# Mrps11 Mitochondrial ribosomal protein S11 in Rattus norvegicus

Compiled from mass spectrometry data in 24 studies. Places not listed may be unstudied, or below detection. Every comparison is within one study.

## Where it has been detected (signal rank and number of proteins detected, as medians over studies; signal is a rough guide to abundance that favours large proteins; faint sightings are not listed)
glomerulus | no. 2500 of 6200 (1 study)
kidney tubules | no. 2500 of 5900 (1 study)
heart left ventricle | no. 2000 of 3600 (2 studies, 1500 to 2600)
kidney | no. 3000 of 6500 (2 studies, 2900 to 3000)
left ventricle | no. 2700 of 5400 (1 study)
right ventricle | no. 2700 of 5300 (1 study)
R28 cells | no. 2400 of 4200 (1 study)
liver | no. 2200 of 3400 (2 studies)
bone marrow mesenchymal stromal cells | no. 3300 of 7300 (1 study)
primitive heart tube | no. 3300 of 7100 (1 study)
cultured neuronal cells | no. 3200 of 6300 (1 study)
INS-1E cells | no. 4100 of 10000 (1 study)
heart primordium | no. 3600 of 7200 (1 study)
heart | no. 3000 of 4600 (3 studies, 2200 to 3500)
cerebellum molecular layer | no. 3200 of 5100 (1 study)
cardiomyocytes | no. 3400 of 5500 (1 study)
cerebellar white matter | no. 3200 of 4900 (1 study)
NR8383 cells | no. 3600 of 6000 (1 study)
right atrium | no. 3700 of 5700 (1 study)
left atrium | no. 3800 of 5600 (1 study)
hippocampus | no. 4900 of 8000 (3 studies, 3100 to 5600)

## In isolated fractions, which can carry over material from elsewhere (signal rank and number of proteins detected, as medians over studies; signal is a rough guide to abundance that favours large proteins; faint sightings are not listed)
INS-1E cells, membranes | no. 1900 of 9300 (1 study)

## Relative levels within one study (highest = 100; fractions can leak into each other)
left ventricle 100, right ventricle 99, right atrium 44, left atrium 42
fractions of INS-1E cells: membranes 100, nucleus 40, whole 35

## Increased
7-day myotubes vs undifferentiated myoblasts — membrane-enriched fraction of rat L6 myoblast cell line differentiated into myotubes — 1.5x (n=3)

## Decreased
Tbx18 transduction vs GFP transduction — neonatal rat ventricular myocytes in culture — 1.3x (n=5)

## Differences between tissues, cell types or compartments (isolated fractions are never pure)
membrane fraction vs total lysate — Rattus norvegicus INS-1E cells — 2.4x higher (n=3)
left atrium vs left ventricle — heart tissue of rats — 2.4x lower (n=3)
right atrium vs right ventricle — heart tissue of rats — 2.3x lower (n=3)